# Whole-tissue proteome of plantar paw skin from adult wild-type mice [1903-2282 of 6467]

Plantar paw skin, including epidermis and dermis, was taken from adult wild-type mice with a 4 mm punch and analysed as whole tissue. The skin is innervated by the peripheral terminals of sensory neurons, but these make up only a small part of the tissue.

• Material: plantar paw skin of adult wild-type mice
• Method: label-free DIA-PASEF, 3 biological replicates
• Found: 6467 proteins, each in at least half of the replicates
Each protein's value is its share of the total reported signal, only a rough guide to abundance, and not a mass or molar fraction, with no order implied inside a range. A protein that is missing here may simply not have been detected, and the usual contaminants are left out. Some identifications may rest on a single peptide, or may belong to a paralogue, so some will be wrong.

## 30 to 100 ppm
• Lysophosphatidylserine lipase ABHD12 (Abhd12)
• BRISC complex subunit Abraxas 2 (Abraxas2)
• Acetyl-CoA carboxylase 1 (Acaca)
• Acylphosphatase-1 (Acyp1)
• Acylphosphatase-2 (Acyp2)
• Acireductone dioxygenase (Adi1)
• ADP-ribosylhydrolase ARH3 (Adprs)
• Adenylosuccinate lyase (Adsl)
• Adipocyte enhancer-binding protein 1 (Aebp1)
• AH receptor-interacting protein (Aip)
• Aldo-keto reductase family 1 member B7 (Akr1b7/Akr1b8)
• Aflatoxin B1 aldehyde reductase member 2 (Akr7a2)
• Aldehyde dehydrogenase family 16 member A1 (Aldh16a1)
• Retinal dehydrogenase 2 (Aldh1a2/Aldh2)
• Fructose-bisphosphate aldolase C (Aldoc)
• Polyunsaturated fatty acid lipoxygenase ALOX12 (Alox12)
• AP-1 complex subunit gamma-like 2 (Ap1g2)
• MICOS complex subunit Mic27 (Apool)
• DCC-interacting protein 13-alpha (Appl1)
• Arginine and glutamate-rich protein 1 (Arglu1)
• Rho guanine nucleotide exchange factor 1 (Arhgef1)
• ADP-ribosylation factor-like protein 2-binding protein (Arl2bp)
• Arpin (Arpin)
• Acid ceramidase (Asah1)
• Copper transport protein ATOX1 (Atox1)
• V-type proton ATPase 116 kDa subunit a 4 (Atp6v0a4)
• V-type proton ATPase subunit C 1 (Atp6v1c1)
• V-type proton ATPase subunit C 2 (Atp6v1c2)
• V-type proton ATPase subunit G 1 (Atp6v1g1)
• Apoptosis regulator BAX (Bax)
• BBSome complex member BBS1 (Bbs1)
• UPF0696 protein C11orf68 homolog (Bles03)
• Golgi-resident adenosine 3',5'-bisphosphate 3'-phosphatase (Bpnt2)
• BRO1 domain-containing protein BROX (Brox)
• Transcription factor BTF3 (Btf3)
• Complement component 1 Q subcomponent-binding protein, mitochondrial (C1qbp)
• Complement C5 (C5)
• Carbonic anhydrase 1 (Ca1)
• Calcium-binding protein 39-like (Cab39l)
• Cathelicidin antimicrobial peptide (Camp)
• Cell division cycle and apoptosis regulator protein 1 (Ccar1)
• PAT complex subunit CCDC47 (Ccdc47)
• Copper chaperone for superoxide dismutase (Ccs)
• CD2-associated protein (Cd2ap)
• Leukocyte surface antigen CD47 (Cd47)
• CDP-diacylglycerol--inositol 3-phosphatidyltransferase (Cdipt)
• CDK5 regulatory subunit-associated protein 3 (Cdk5rap3)
• CDKN2A-interacting protein (Cdkn2aip)
• CUGBP Elav-like family member 1 (Celf1)
• Centromere protein V (Cenpv)
• Choline/ethanolaminephosphotransferase 1 (Cept1)
• Carboxylesterase 1F (Ces1f)
• Complement factor H (Cfh)
• Chromodomain-helicase-DNA-binding protein 4 (Chd4)
• Chromodomain-helicase-DNA-binding protein 8 (Chd8)
• Charged multivesicular body protein 2b (Chmp2b)
• Cysteine and histidine-rich domain-containing protein 1 (Chordc1)
• Cytoskeleton-associated protein 5 (Ckap5)
• Tetranectin (Clec3b)
• Chloride intracellular channel protein 4 (Clic4)
• ATP-dependent Clp protease proteolytic subunit, mitochondrial (Clpp)
• Calponin-2 (Cnn2)
• COP9 signalosome complex subunit 5 (Cops5)
• COP9 signalosome complex subunit 6 (Cops6)
• Cytochrome c oxidase subunit 5A, mitochondrial (Cox5a)
• Oxygen-dependent coproporphyrinogen-III oxidase, mitochondrial (Cpox)
• Cleavage and polyadenylation specificity factor subunit 1 (Cpsf1)
• Carnitine O-acetyltransferase (Crat)
• Adapter molecule crk (Crk)
• Chondroitin sulfate proteoglycan 4 (Cspg4)
• CTTNBP2 N-terminal-like protein (Cttnbp2nl)
• Cullin-5 (Cul5)
• Dystroglycan 1 (Dag1)
• ATP-dependent RNA helicase DDX19A (Ddx19a)
• Density-regulated protein (Denr)
• Dehydrogenase/reductase SDR family member 7B (Dhrs7b)
• ATP-dependent DNA/RNA helicase DHX36 (Dhx36)
• Diablo IAP-binding mitochondrial protein (Diablo)
• H/ACA ribonucleoprotein complex subunit DKC1 (Dkc1)
• DmX-like protein 1 (Dmxl1)
• DnaJ homolog subfamily B member 11 (Dnajb11)
• DnaJ homolog subfamily C member 11 (Dnajc11)
• DnaJ homolog subfamily C member 3 (Dnajc3)
• DnaJ homolog subfamily C member 7 (Dnajc7)
• DnaJ homolog subfamily C member 9 (Dnajc9)
• Dynamin-3 (Dnm3)
• Protein Dr1 (Dr1)
• Developmentally-regulated GTP-binding protein 2 (Drg2)
• Enoyl-CoA delta isomerase 2 (Eci2)
• Proteasome adapter and scaffold protein ECM29 (Ecpas)
• Epidermal growth factor receptor (Egfr)
• Peroxisomal bifunctional enzyme (Ehhadh)
• Histone-lysine N-methyltransferase EHMT1 (Ehmt1)
• Eukaryotic translation initiation factor 3 subunit M (Eif3m)
• Zinc phosphodiesterase ELAC protein 2 (Elac2)
• Very long chain fatty acid elongase 4 (Elovl4)
• Embigin (Emb)
• ER membrane protein complex subunit 1 (Emc1)
• ER membrane protein complex subunit 2 (Emc2)
• ER membrane protein complex subunit 3 (Emc3)
• EMILIN-2 (Emilin2)
• Protein enabled homolog (Enah)
• Endonuclease domain-containing 1 protein (Endod1)
• Epidermal growth factor receptor substrate 15 (Eps15)
• Epidermal growth factor receptor substrate 15-like 1 (Eps15l1)
• Enhancer of rudimentary homolog (Erh)
• Persulfide dioxygenase ETHE1, mitochondrial (Ethe1)
• Exocyst complex component 3 (Exoc3)
• Fatty acid-binding protein, heart (Fabp3)
• FAS-associated factor 2 (Faf2)
• Protein FAM114A2 (Fam114a2)
• Fibulin-2 (Fbln2)
• Four and a half LIM domains protein 3 (Fhl3)
• Pre-mRNA 3'-end-processing factor FIP1 (Fip1l1)
• Peptidyl-prolyl cis-trans isomerase FKBP8 (Fkbp8)
• Dimethylaniline monooxygenase [N-oxide-forming] 2 (Fmo2)
• Fragile X messenger ribonucleoprotein 1 (Fmr1)
• Formin-binding protein 1 (Fnbp1)
• Galactokinase (Galk1)
• Galactose mutarotase (Galm)
• Glutamate--cysteine ligase regulatory subunit (Gclm)
• Gem-associated protein 5 (Gemin5)
• Golgi apparatus protein 1 (Glg1)
• Gm10881
• Mannose-1-phosphate guanylyltransferase catalytic subunit beta (Gmppb)
• Guanine nucleotide-binding protein-like 3 (Gnl3)
• Glycerol-3-phosphate dehydrogenase 1-like protein (Gpd1l)
• Glycerol-3-phosphate dehydrogenase, mitochondrial (Gpd2)
• Gephyrin (Gphn)
• Phosphatidylinositol-glycan-specific phospholipase D (Gpld1)
• COP9 signalosome complex subunit 1 (Gps1)
• Phospholipid hydroperoxide glutathione peroxidase GPX4 (Gpx4)
• Glutathione S-transferase A3 (Gsta3/Gsta4)
• GTP-binding protein 1 (Gtpbp1)
• Glycogenin-1 (Gyg1)
• H2-D1
• Very-long-chain (3R)-3-hydroxyacyl-CoA dehydratase 2 (Hacd2)
• Very-long-chain (3R)-3-hydroxyacyl-CoA dehydratase 3 (Hacd3)
• Histone acetyltransferase type B catalytic subunit (Hat1)
• Probable E3 ubiquitin-protein ligase HERC4 (Herc4)
• Huntingtin-interacting protein 1-related protein (Hip1r)
• High mobility group protein HMG-I/HMG-Y (Hmga1)
• Hippocalcin-like protein 1 (Hpcal1)
• Heat shock protein beta-6 (Hspb6)
• Heat shock protein beta-7 (Hspb7)
• Interleukin-36 beta (Il36b)
• Interleukin enhancer-binding factor 2 (Ilf2)
• Interferon regulatory factor 6 (Irf6)
• Inter-alpha-trypsin inhibitor heavy chain H5 (Itih5)
• Inositol 1,4,5-trisphosphate-gated calcium channel ITPR3 (Itpr3)
• Isovaleryl-CoA dehydrogenase, mitochondrial (Ivd)
• 3-ketodihydrosphingosine reductase (Kdsr)
• Protein KRI1 homolog (Kri1)
• Kinectin (Ktn1)
• Laminin subunit alpha-2 (Lama2)
• Ragulator complex protein LAMTOR1 (Lamtor1)
• La-related protein 1 (Larp1)
• LEM domain-containing protein 2 (Lemd2)
• RNA polymerase-associated protein LEO1 (Leo1)
• Lysophospholipid acyltransferase 5 (Lpcat3)
• Protein LSM12 (Lsm12)
• Protein LSM14 homolog A (Lsm14a)
• U6 snRNA-associated Sm-like protein LSm8 (Lsm8)
• Putative RNA-binding protein Luc7-like 1 (Luc7l/Luc7l2)
• Luc7-like protein 3 (Luc7l3)
• Lymphatic vessel endothelial hyaluronic acid receptor 1 (Lyve1)
• Leucine zipper transcription factor-like protein 1 (Lztfl1)
• Amine oxidase [flavin-containing] B (Maob)
• Mitogen-activated protein kinase 13 (Mapk13)
• Mitogen-activated protein kinase 14 (Mapk14)
• Serine/threonine-protein kinase MARK2 (Mark2)
• S-adenosylmethionine synthase isoform type-2 (Mat2a)
• Myoglobin (Mb)
• Cell surface glycoprotein MUC18 (Mcam)
• DNA replication licensing factor MCM4 (Mcm4)
• DNA replication licensing factor MCM5 (Mcm5)
• LRP chaperone MESD (Mesd)
• Methionine aminopeptidase 1 (Metap1)
• [F-actin]-monooxygenase MICAL1 (Mical1)
• Mid1-interacting protein 1 (Mid1ip1)
• MINDY3
• Methylmalonyl-CoA mutase, mitochondrial (Mmut)
• MOB kinase activator 2 (Mob2)
• Mannosyl-oligosaccharide glucosidase (Mogs)
• DBH-like monooxygenase protein 1 (Moxd1)
• C-type mannose receptor 2 (Mrc2)
• Serine/threonine-protein kinase mTOR (Mtor)
• Metaxin-1 (Mtx1)
• Metaxin-2 (Mtx2)
• Major urinary protein 20 (Mup20)
• Myosin regulatory light chain 2, ventricular/cardiac muscle isoform (Myl2)
• Unconventional myosin-Ib (Myo1b)
• Gamma-soluble NSF attachment protein (Napg)
• Nuclear cap-binding protein subunit 1 (Ncbp1)
• NADH dehydrogenase [ubiquinone] 1 beta subcomplex subunit 6 (Ndufb6)
• NADH dehydrogenase [ubiquinone] 1 beta subcomplex subunit 8, mitochondrial (Ndufb8)
• NADH dehydrogenase [ubiquinone] iron-sulfur protein 5 (Ndufs5)
• Nectin-4 (Nectin4)
• Neurofilament heavy polypeptide (Nefh)
• H/ACA ribonucleoprotein complex subunit 2 (Nhp2)
• Nuclear protein localization protein 4 homolog (Nploc4)
• Nucleoplasmin-3 (Npm3)
• Neuroplastin (Nptn)
• Nurim (Nrm)
• Sterol-4-alpha-carboxylate 3-dehydrogenase, decarboxylating (Nsdhl)
• 5'-nucleotidase (Nt5e)
• Tudor-interacting repair regulator protein (Nudt16l1)
• Diphosphoinositol polyphosphate phosphohydrolase 1 (Nudt3)
• Alpha-1-acid glycoprotein 1 (Orm1)
• Oxysterol-binding protein 1 (Osbp)
• Oxysterol-binding protein-related protein 3 (Osbpl3)
• Oxidation resistance protein 1 (Oxr1)
• Polyadenylate-binding protein 2 (Pabpn1)
• Platelet-activating factor acetylhydrolase IB subunit alpha1 (Pafah1b3)
• Serine/threonine-protein kinase PAK 1 (Pak1/Pak2/Pak3)
• Serine/threonine-protein kinase PAK 2 (Pak2/Pak3)
• Palladin (Palld)
• Papilin (Papln)
• Bifunctional 3'-phosphoadenosine 5'-phosphosulfate synthase 1 (Papss1)
• Protein mono-ADP-ribosyltransferase PARP3 (Parp3)
• Programmed cell death protein 5 (Pdcd5)
• cGMP-dependent 3',5'-cyclic phosphodiesterase (Pde2a)
• Pyruvate dehydrogenase phosphatase regulatory subunit, mitochondrial (Pdpr)
• Pyridoxal kinase (Pdxk)
• PDZK1-interacting protein 1 (Pdzk1ip1)
• Phosphoacetylglucosamine mutase (Pgm3)
• Phosphoglucomutase-like protein 5 (Pgm5)
• Membrane-associated progesterone receptor component 2 (Pgrmc2)
• PHD finger-like domain-containing protein 5A (Phf5a)
• Pleckstrin homology-like domain family A member 3 (Phlda3)
• Peptidase inhibitor 16 (Pi16)
• Phosphatidylinositol 4-kinase alpha (Pi4ka)
• Peptidyl-prolyl cis-trans isomerase NIMA-interacting 1 (Pin1)
• 1-phosphatidylinositol 4,5-bisphosphate phosphodiesterase beta-3 (Plcb3)
• 1-phosphatidylinositol 4,5-bisphosphate phosphodiesterase gamma-2 (Plcg2)
• Probable pleckstrin homology domain-containing family N member 1 (Plekhn1)
• Plasminogen receptor (KT) (Plgrkt)
• Plexin-A1 (Plxna1)
• Phosphomevalonate kinase (Pmvk)
• Polymerase delta-interacting protein 3 (Poldip3)
• NADPH--cytochrome P450 reductase (Por)
• Inorganic pyrophosphatase 2, mitochondrial (Ppa2)
• Peptidyl-prolyl cis-trans isomerase D (Ppid)
• Peptidyl-prolyl cis-trans isomerase H (Ppih)
• Peptidyl-prolyl cis-trans isomerase-like 1 (Ppil1)
• Protein phosphatase 1 regulatory subunit 12A (Ppp1r12a)
• Phostensin (Ppp1r18)
• Neurabin-2 (Ppp1r9b)
• Serine/threonine-protein phosphatase 2A 56 kDa regulatory subunit epsilon isoform (Ppp2r5e)
• Serine/threonine-protein phosphatase 5 (Ppp5c)
• cAMP-dependent protein kinase type II-alpha regulatory subunit (Prkar2a)
• Protein arginine N-methyltransferase 7 (Prmt7)
• Pre-mRNA-processing factor 40 homolog A (Prpf40a)
• Prostaglandin F2 receptor negative regulator (Ptgfrn)
• Prostaglandin reductase 2 (Ptgr2)
• Inactive tyrosine-protein kinase 7 (Ptk7)
• Peptidyl-tRNA hydrolase 2, mitochondrial (Ptrh2)
• Partner of Y14 and mago (Pym1)
• Ras-related protein Rab-27B (Rab27b)
• Ras-related protein Rab-35 (Rab35)
• Ras-related protein Rab-3A (Rab3a)
• Rab GTPase-binding effector protein 2 (Rabep2)
• Guanine nucleotide exchange factor MSS4 (Rabif)
• mRNA export factor (Rae1)
• E3 SUMO-protein ligase RanBP2 (Ranbp2)
• Ras-related protein Rap-2a (Rap2a/Rap2b/Rap2c)
• Rbm10
• RNA-binding protein 12 (Rbm12)
• Pre-mRNA-splicing factor RBM22 (Rbm22)
• RNA-binding protein 28 (Rbm28)
• Retinol dehydrogenase 14 (Rdh14)
• Transcription factor p65 (Rela)
• GTP-binding protein Rheb (Rheb)
• Receptor-interacting serine/threonine-protein kinase 1 (Ripk1)
• Receptor-interacting serine/threonine-protein kinase 3 (Ripk3)
• mRNA cap guanine-N(7) methyltransferase (Rnmt)
• Replication protein A 32 kDa subunit (Rpa2)
• Ras-related GTP-binding protein C (Rragc)
• Ribosomal RNA processing protein 1 homolog B (Rrp1b)
• RWD domain-containing protein 1 (Rwdd1)
• Protein S100-B (S100b)
• Lysosome membrane protein 2 (Scarb2)
• Protein SEC13 homolog (Sec13)
• SEC14-like protein 4 (Sec14l4)
• Translocation protein SEC63 homolog (Sec63)
• Selenide, water dikinase 1 (Sephs1)
• Septin-6 (Septin6)
• Serine protease inhibitor A3N (Serpina3n)
• Corticosteroid-binding globulin (Serpina6)
• Plasma protease C1 inhibitor (Serping1)
• Splicing factor 1 (Sf1)
• Sphingosine-1-phosphate phosphatase 1 (Sgpp1)
• SH3 domain-binding protein 1 (Sh3bp1)
• SH3 domain-containing kinase-binding protein 1 (Sh3kbp1)
• Serine hydroxymethyltransferase, cytosolic (Shmt1/Shmt2)
• Signal-induced proliferation-associated protein 1 (Sipa1)
• SLAIN motif-containing protein 2 (Slain2)
• Zinc transporter 7 (Slc30a7)
• Band 3 anion transport protein (Slc4a1)
• Large neutral amino acids transporter small subunit 1 (Slc7a5)
• STE20-like serine/threonine-protein kinase (Slk)
• SAFB-like transcription modulator (Sltm)
• SWI/SNF complex subunit SMARCC1 (Smarcc1/Smarcc2)
• SWI/SNF complex subunit SMARCC2 (Smarcc2)
• SWI/SNF-related matrix-associated actin-dependent regulator of chromatin subfamily E member 1 (Smarce1)
• Beta-synuclein (Sncb/Sncg)
• Vacuolar-sorting protein SNF8 (Snf8)
• Small nuclear ribonucleoprotein E (Snrpe)
• Small nuclear ribonucleoprotein F (Snrpf)
• Small nuclear ribonucleoprotein G (Snrpg)
• Beta-2-syntrophin (Sntb2)
• Sorting nexin-1 (Snx1)
• Sorting nexin-3 (Snx3)
• Sorting nexin-9 (Snx9)
• Spondin-1 (Spon1)
• SPRY domain-containing protein 4 (Spryd4)
• SPRY domain-containing protein 7 (Spryd7)
• Serine palmitoyltransferase 3 (Sptlc3)
• Sushi-repeat-containing protein SRPX (Srpx)
• Serine/arginine repetitive matrix protein 2 (Srrm2)
• Serrate RNA effector molecule homolog (Srrt)
• Single-stranded DNA-binding protein, mitochondrial (Ssbp1)
• Signal transducing adapter molecule 2 (Stam2)
• Steryl-sulfatase (Sts)
• Dolichyl-diphosphooligosaccharide--protein glycosyltransferase subunit STT3B (Stt3b)
• E3 ubiquitin-protein ligase CHIP (Stub1)
• Syntaxin-6 (Stx6)
• Syntaxin-binding protein 3 (Stxbp3)
• Protein SGT1 homolog (Sugt1)
• SUN domain-containing protein 1 (Sun1)
• Transcription elongation factor SPT5 (Supt5h)
• Sushi domain-containing protein 2 (Susd2)
• Synaptogyrin-2 (Syngr2)
• Synaptotagmin-like protein 1 (Sytl1)
• TBC1 domain family member 17 (Tbc1d17)
• Transcription factor AP-2-alpha (Tfap2a/Tfap2c)
• tRNA (guanine(6)-N(2))-methyltransferase THUMP3 (Thumpd3)
• Mitochondrial import inner membrane translocase subunit TIM44 (Timm44)
• Transmembrane 9 superfamily member 2 (Tm9sf2)
• Transmembrane emp24 domain-containing protein 3 (Tmed3)
• Transmembrane emp24 domain-containing protein 4 (Tmed4)
• Transmembrane protein 11, mitochondrial (Tmem11)
• Thioredoxin-related transmembrane protein 4 (Tmx4)
• Tenascin (Tnc)
• Troponin T, slow skeletal muscle (Tnnt1)
• TOM1-like protein 2 (Tom1l2)
• Mitochondrial import receptor subunit TOM70 (Tomm70)
• Torsin-1A-interacting protein 1 (Tor1aip1)
• Tumor protein 63 (Tp63)
• Tumor protein D52 (Tpd52)
• Tumor protein D54 (Tpd52l2)
• Tubulin polymerization-promoting protein (Tppp)
• Nucleoprotein TPR (Tpr)
• Transformer-2 protein homolog beta (Tra2b)
• Trafficking protein particle complex subunit 3 (Trappc3)
• Triple functional domain protein (Trio)
• tRNA (guanine(37)-N(1))-methyltransferase (Trmt5)
• Testis-specific gene 10 protein (Tsga10)
• Translin-associated protein X (Tsnax)
• Thiosulfate sulfurtransferase (Tst)
• Tetratricopeptide repeat protein 38 (Ttc38)
• Tubulin--tyrosine ligase-like protein 12 (Ttll12)
• Thioredoxin domain-containing protein 12 (Txndc12)
• Thioredoxin reductase 1, cytoplasmic (Txnrd1)
• Ubiquitin-conjugating enzyme E2 D1 (Ube2d1)
• Ubiquitin-like protein 5 (Ubl5)
• E3 ubiquitin-protein ligase UBR4 (Ubr4)
• UDP-glucuronosyltransferase 1A7 (Ugt1a7)
• Vesicle-associated membrane protein-associated protein B (Vapb)
• Vasodilator-stimulated phosphoprotein (Vasp)
• Vacuolar protein sorting-associated protein VTA1 homolog (Vta1)
• Actin-binding protein WASF2 (Wasf2)
• WW domain-binding protein 2 (Wbp2)
• Wdr61
• Exportin-T (Xpot)
• X-ray repair cross-complementing protein 5 (Xrcc5)
• 5'-3' exoribonuclease 1 (Xrn1)
• YTH domain-containing family protein 1 (Ythdf1/Ythdf2/Ythdf3)
• Zadh2
• Zyxin (Zyx)